## Proteins in the ubiquitin pull-down from proliferating human IMR90 lung fibroblasts [1-205 of 8843]

Early-passage human IMR90 embryonic lung fibroblasts, below 32 population doublings and still dividing, were lysed in denaturing urea buffer, and ubiquitin-modified proteins were pulled down with the OtUBD probe.

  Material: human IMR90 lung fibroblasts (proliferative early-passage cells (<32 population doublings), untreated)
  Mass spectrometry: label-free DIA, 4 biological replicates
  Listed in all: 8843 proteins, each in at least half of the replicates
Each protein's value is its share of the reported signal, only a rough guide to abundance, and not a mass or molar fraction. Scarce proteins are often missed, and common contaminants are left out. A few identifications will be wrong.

| rank | symbol | protein name | share (%) |
| --- | --- | --- | --- |
| 1 | ACTG1 | Actin gamma 1 | 3.8 |
| 2 | VIM | Vimentin | 2.3 |
| 3 | H2BC14 | Histone H2B type 1-M | 2.1 |
| 4 | H2AX | Histone H2AX | 1.4 |
| 5 | GAPDH | Glyceraldehyde-3-phosphate dehydrogenase | 1.3 |
| 6 | TUBA1C | Tubulin alpha-1C chain | 1.2 |
| 7 | EEF1A1 | Elongation factor 1-alpha 1 | 1.2 |
| 8 | TUBB6 | Tubulin beta-6 chain | 0.87 |
| 9 | H2AC11/H2AC12/H2AC14/… | Histone H2A type 1 | 0.84 |
| 10 | PFN1 | Profilin-1 | 0.7 |
| 11 | TUBB | Tubulin beta chain | 0.66 |
| 12 | RPS27A | Ubiquitin-ribosomal protein eS31 fusion protein | 0.65 |
| 13 | H4C1 | Histone H4 | 0.62 |
| 14 | PKM | Pyruvate kinase | 0.62 |
| 15 | LGALS1 | Galectin-1 | 0.62 |
| 16 | ANXA2 | Annexin A2 | 0.52 |
| 17 | TRAP1 | Heat shock protein 75 kDa, mitochondrial | 0.49 |
| 18 | ENO1 | Alpha-enolase | 0.49 |
| 19 | H3C1/H3-4/H3C15 | Histone H3.1 | 0.44 |
| 20 | UBA52 | Ubiquitin-ribosomal protein eL40 fusion protein | 0.44 |
| 21 | YWHAE | 14-3-3 protein epsilon | 0.44 |
| 22 | HSP90AA1 | Heat shock protein HSP 90-alpha | 0.44 |
| 23 | ANXA5 | Annexin A5 | 0.42 |
| 24 | HSPA5 | Endoplasmic reticulum chaperone BiP | 0.36 |
| 25 | LDHA | L-lactate dehydrogenase A chain | 0.35 |
| 26 | CFL1 | Cofilin-1 | 0.33 |
| 27 | HSPA8 | Heat shock cognate 71 kDa protein | 0.31 |
| 28 | HSP90AB1 | Heat shock protein HSP 90-beta | 0.28 |
| 29 | TAGLN | Transgelin | 0.27 |
| 30 | AHNAK | Neuroblast differentiation-associated protein AHNAK | 0.26 |
| 31 | PPIA | Peptidyl-prolyl cis-trans isomerase A | 0.26 |
| 32 | HSPB1 | Heat shock protein beta-1 | 0.26 |
| 33 | FLNA | Filamin-A | 0.26 |
| 34 | ACTN4 | Alpha-actinin-4 | 0.23 |
| 35 | NPM1 | Nucleophosmin | 0.23 |
| 36 | MSN | Moesin | 0.23 |
| 37 | EIF4A1 | Eukaryotic initiation factor 4A-I | 0.23 |
| 38 | EEF2 | Elongation factor 2 | 0.23 |
| 39 | RTN4 | Reticulon-4 | 0.23 |
| 40 | YWHAG | 14-3-3 protein gamma | 0.23 |
| 41 | LDHB | L-lactate dehydrogenase B chain | 0.22 |
| 42 | SERPINH1 | Serpin H1 | 0.22 |
| 43 | HSP90B1 | Endoplasmin | 0.22 |
| 44 | RPL13 | Large ribosomal subunit protein eL13 | 0.22 |
| 45 | ALDOA | Fructose-bisphosphate aldolase A | 0.22 |
| 46 | PPIB | Peptidyl-prolyl cis-trans isomerase B | 0.22 |
| 47 | YWHAZ | 14-3-3 protein zeta/delta | 0.21 |
| 48 | MYH9 | Myosin-9 | 0.21 |
| 49 | ALDOC | Fructose-bisphosphate aldolase C | 0.21 |
| 50 | SLC25A6 | ADP/ATP translocase 3 | 0.21 |
| 51 | NME1 | Nucleoside diphosphate kinase A | 0.21 |
| 52 | LONP1 | Lon protease homolog, mitochondrial | 0.2 |
| 53 | PRDX2 | Peroxiredoxin-2 | 0.2 |
| 54 | TPI1 | Triosephosphate isomerase | 0.2 |
| 55 | RPS16 | Small ribosomal subunit protein uS9 | 0.19 |
| 56 | TUBB4A | Tubulin beta-4A chain | 0.19 |
| 57 | TAGLN2 | Transgelin-2 | 0.19 |
| 58 | HNRNPK | Heterogeneous nuclear ribonucleoprotein K | 0.19 |
| 59 | RPS20 | Small ribosomal subunit protein uS10 | 0.18 |
| 60 | FLNC | Filamin-C | 0.17 |
| 61 | ARF4 | ADP-ribosylation factor 4 | 0.17 |
| 62 | P4HB | Protein disulfide-isomerase | 0.17 |
| 63 | CALR | Calreticulin | 0.17 |
| 64 | HNRNPA1 | Heterogeneous nuclear ribonucleoprotein A1 | 0.17 |
| 65 | PRDX1 | Peroxiredoxin-1 | 0.16 |
| 66 | UCHL1 | Ubiquitin carboxyl-terminal hydrolase isozyme L1 | 0.16 |
| 67 | CDC37 | Hsp90 co-chaperone Cdc37 | 0.16 |
| 68 | TPM2 | Tropomyosin beta chain | 0.16 |
| 69 | TPT1 | Translationally-controlled tumor protein | 0.16 |
| 70 | TLN1 | Talin-1 | 0.15 |
| 71 | RPL7 | Large ribosomal subunit protein uL30 | 0.15 |
| 72 | MYL6B | Myosin light chain 6B | 0.15 |
| 73 | TKT | Transketolase | 0.15 |
| 74 | RPSA | Small ribosomal subunit protein uS2 | 0.15 |
| 75 | PRDX6 | Peroxiredoxin-6 | 0.15 |
| 76 | LMNA | Prelamin-A/C | 0.15 |
| 77 | MYL6 | Myosin light polypeptide 6 | 0.15 |
| 78 | RPL12 | Large ribosomal subunit protein uL11 | 0.15 |
| 79 | EIF5A | Eukaryotic translation initiation factor 5A-1 | 0.15 |
| 80 | PRDX4 | Peroxiredoxin-4 | 0.14 |
| 81 | HNRNPC | Heterogeneous nuclear ribonucleoproteins C1/C2 | 0.14 |
| 82 | RPL4 | Large ribosomal subunit protein uL4 | 0.14 |
| 83 | CLIC1 | Chloride intracellular channel protein 1 | 0.14 |
| 84 | EEF1G | Elongation factor 1-gamma | 0.14 |
| 85 | RANBP2 | E3 SUMO-protein ligase RanBP2 | 0.14 |
| 86 | HNRNPD | Heterogeneous nuclear ribonucleoprotein D0 | 0.14 |
| 87 | RPS14 | Small ribosomal subunit protein uS11 | 0.14 |
| 88 | RPS18 | Small ribosomal subunit protein uS13 | 0.14 |
| 89 | FSCN1 | Fascin | 0.14 |
| 90 | TUBA1A | Tubulin alpha-1A chain | 0.13 |
| 91 | RPL10A | Large ribosomal subunit protein uL1 | 0.13 |
| 92 | HNRNPA2B1 | Heterogeneous nuclear ribonucleoproteins A2/B1 | 0.13 |
| 93 | RPL26 | Large ribosomal subunit protein uL24 | 0.13 |
| 94 | CLIC4 | Chloride intracellular channel protein 4 | 0.13 |
| 95 | PGAM1 | Phosphoglycerate mutase 1 | 0.13 |
| 96 | CAP1 | Adenylyl cyclase-associated protein 1 | 0.13 |
| 97 | RPL18A | Large ribosomal subunit protein eL20 | 0.13 |
| 98 | RPS25 | Small ribosomal subunit protein eS25 | 0.13 |
| 99 | GSTO1 | Glutathione S-transferase omega-1 | 0.13 |
| 100 | RPL18 | Large ribosomal subunit protein eL18 | 0.12 |
| 101 | CD63 | CD63 antigen | 0.12 |
| 102 | RPS3A | Small ribosomal subunit protein eS1 | 0.12 |
| 103 | ACTN1 | Alpha-actinin-1 | 0.12 |
| 104 | ANXA6 | Annexin | 0.12 |
| 105 | RPL13A | Large ribosomal subunit protein uL13 | 0.12 |
| 106 | RPS5 | Small ribosomal subunit protein uS7 | 0.12 |
| 107 | RPS2 | Small ribosomal subunit protein uS5 | 0.12 |
| 108 | PCBP2 | Poly(rC)-binding protein 2 | 0.12 |
| 109 | ANXA1 | Annexin A1 | 0.12 |
| 110 | RAN | GTP-binding nuclear protein Ran | 0.12 |
| 111 | HSPD1 | 60 kDa heat shock protein, mitochondrial | 0.12 |
| 112 | RPS3 | Small ribosomal subunit protein uS3 | 0.12 |
| 113 | RPL23 | Large ribosomal subunit protein uL14 | 0.12 |
| 114 | RPL27A | Large ribosomal subunit protein uL15 | 0.12 |
| 115 | SFPQ | Splicing factor, proline- and glutamine-rich | 0.12 |
| 116 | RPLP0 | 60S acidic ribosomal protein P0 | 0.12 |
| 117 | NES | Nestin | 0.11 |
| 118 | RPL23A | Large ribosomal subunit protein uL23 | 0.11 |
| 119 | RPL8 | Large ribosomal subunit protein uL2 | 0.11 |
| 120 | RPS9 | Small ribosomal subunit protein uS4 | 0.11 |
| 121 | RPS7 | Small ribosomal subunit protein eS7 | 0.11 |
| 122 | RPS4X | Small ribosomal subunit protein eS4, X isoform | 0.11 |
| 123 | TUBB4B | Tubulin beta-4B chain | 0.11 |
| 124 | RAB15 | Ras-related protein Rab-15 | 0.11 |
| 125 | PCBP1 | Poly(rC)-binding protein 1 | 0.11 |
| 126 | EIF3B | Eukaryotic translation initiation factor 3 subunit B | 0.11 |
| 127 | RPS8 | Small ribosomal subunit protein eS8 | 0.11 |
| 128 | GSTP1 | Glutathione S-transferase P | 0.11 |
| 129 | CAV1 | Caveolin-1 | 0.1 |
| 130 | RPS13 | Small ribosomal subunit protein uS15 | 0.1 |
| 131 | RPS12 | Small ribosomal subunit protein eS12 | 0.1 |
| 132 | CORO1C | Coronin-1C | 0.1 |
| 133 | CD44 | CD44 antigen | 0.1 |
| 134 | RPL31 | Large ribosomal subunit protein eL31 | 0.1 |
| 135 | RPL6 | Large ribosomal subunit protein eL6 | 0.099 |
| 136 | RPL5 | Large ribosomal subunit protein uL18 | 0.099 |
| 137 | RPL11 | Large ribosomal subunit protein uL5 | 0.098 |
| 138 | RPS10-NUDT3 | Small ribosomal subunit protein eS10 | 0.097 |
| 139 | RPS11 | Small ribosomal subunit protein uS17 | 0.096 |
| 140 | H3BN98 | 40S ribosomal protein S15a | 0.096 |
| 141 | MIF | Macrophage migration inhibitory factor | 0.096 |
| 142 | NME2P1 | Putative nucleoside diphosphate kinase | 0.095 |
| 143 | EEF1B2 | Elongation factor 1-beta | 0.094 |
| 144 | RPS6 | Small ribosomal subunit protein eS6 | 0.094 |
| 145 | RPS23 | Small ribosomal subunit protein uS12 | 0.094 |
| 146 | PDIA3 | Protein disulfide-isomerase A3 | 0.093 |
| 147 | RPL24 | Large ribosomal subunit protein eL24 | 0.092 |
| 148 | TXN | Thioredoxin | 0.092 |
| 149 | ATP5F1B | ATP synthase F(1) complex subunit beta, mitochondrial | 0.091 |
| 150 | CNN3 | Calponin-3 | 0.091 |
| 151 | PPOX | Protoporphyrinogen oxidase | 0.09 |
| 152 | ITGB1 | Integrin beta-1 | 0.09 |
| 153 | RPS19 | Small ribosomal subunit protein eS19 | 0.089 |
| 154 | RPL19 | Large ribosomal subunit protein eL19 | 0.089 |
| 155 | ATP5F1A | ATP synthase F(1) complex subunit alpha, mitochondrial | 0.089 |
| 156 | EEF1D | Elongation factor 1-delta | 0.089 |
| 157 | GDI2 | Rab GDP dissociation inhibitor beta | 0.089 |
| 158 | VCP | Transitional endoplasmic reticulum ATPase | 0.088 |
| 159 | VDAC1 | Non-selective voltage-gated ion channel VDAC1 | 0.088 |
| 160 | RPL3 | Large ribosomal subunit protein uL3 | 0.088 |
| 161 | RPL27 | Large ribosomal subunit protein eL27 | 0.087 |
| 162 | RPS26 | Small ribosomal subunit protein eS26 | 0.087 |
| 163 | EZR | Ezrin | 0.086 |
| 164 | LASP1 | LIM and SH3 domain protein 1 | 0.086 |
| 165 | CANX | Calnexin | 0.086 |
| 166 | RPS10P5 | Putative ribosomal protein eS10-like | 0.085 |
| 167 | PGK1 | Phosphoglycerate kinase 1 | 0.084 |
| 168 | PDIA6 | Protein disulfide-isomerase A6 | 0.084 |
| 169 | ARPC4 | Actin-related protein 2/3 complex subunit 4 | 0.084 |
| 170 | RPS15A | Small ribosomal subunit protein uS8 | 0.083 |
| 171 | PPP6R3 | Serine/threonine-protein phosphatase 6 regulatory subunit 3 | 0.083 |
| 172 | TRIP12 | E3 ubiquitin-protein ligase TRIP12 | 0.083 |
| 173 | H3BNC9 | Cytoplasmic polyadenylation element-binding protein 1 | 0.083 |
| 174 | RPL15 | Large ribosomal subunit protein eL15 | 0.082 |
| 175 | H1-5 | Histone H1.5 | 0.081 |
| 176 | RPL32 | Large ribosomal subunit protein eL32 | 0.08 |
| 177 | KIF5B | Kinesin-1 heavy chain | 0.08 |
| 178 | TPM3 | Tropomyosin alpha-3 chain | 0.079 |
| 179 | METTL13 | eEF1A lysine and N-terminal methyltransferase | 0.079 |
| 180 | RPL22 | Large ribosomal subunit protein eL22 | 0.079 |
| 181 | WDR1 | WD repeat-containing protein 1 | 0.079 |
| 182 | LRRC59 | Leucine-rich repeat-containing protein 59 | 0.078 |
| 183 | DDX5 | Probable ATP-dependent RNA helicase DDX5 | 0.078 |
| 184 | RPL7A | Large ribosomal subunit protein eL8 | 0.078 |
| 185 | PSMD13 | 26S proteasome non-ATPase regulatory subunit 13 | 0.078 |
| 186 | RPL14 | Large ribosomal subunit protein eL14 | 0.077 |
| 187 | MYL9 | Myosin regulatory light polypeptide 9 | 0.077 |
| 188 | RPS27 | Small ribosomal subunit protein eS27 | 0.077 |
| 189 | RHOA | Transforming protein RhoA | 0.077 |
| 190 | RPL29 | Large ribosomal subunit protein eL29 | 0.077 |
| 191 | ARPC3 | Actin-related protein 2/3 complex subunit 3 | 0.077 |
| 192 | SH3BGRL3 | SH3 domain-binding glutamic acid-rich-like protein 3 | 0.076 |
| 193 | PARK7 | Parkinson disease protein 7 | 0.076 |
| 194 | YWHAQ | 14-3-3 protein theta | 0.075 |
| 195 | CAVIN1 | Caveolae-associated protein 1 | 0.075 |
| 196 | RPLP2 | Large ribosomal subunit protein P2 | 0.075 |
| 197 | EIF4A3 | Eukaryotic initiation factor 4A-III | 0.075 |
| 198 | RPS24 | Small ribosomal subunit protein eS24 | 0.074 |
| 199 | RPL35A | Large ribosomal subunit protein eL33 | 0.074 |
| 200 | RAB12 | Ras-related protein Rab-12 | 0.073 |
| 201 | CNTNAP1 | Contactin-associated protein 1 | 0.073 |
| 202 | NDUFS7 | NADH dehydrogenase [ubiquinone] iron-sulfur protein 7, mitochondrial | 0.073 |
| 203 | RPL35 | Large ribosomal subunit protein uL29 | 0.073 |
| 204 | H1-1 | Histone H1.1 | 0.073 |
| 205 | H2BC26 | Histone H2B type 3-B | 0.072 |

The most abundant proteins are cytoskeletal ones (gamma-actin, vimentin, tubulins, profilin, transgelin, filamin A), along with histones, glycolytic enzymes and chaperones. Vimentin, transgelin, galectin-1 and the collagen chaperone serpin H1 fit a mesenchymal fibroblast. Ubiquitin shows up through its ribosomal fusion precursors. Values are shares of the total signal, not absolute amounts. The four replicates are cultures split from a single frozen aliquot of one growth curve, so they are not independent cultures.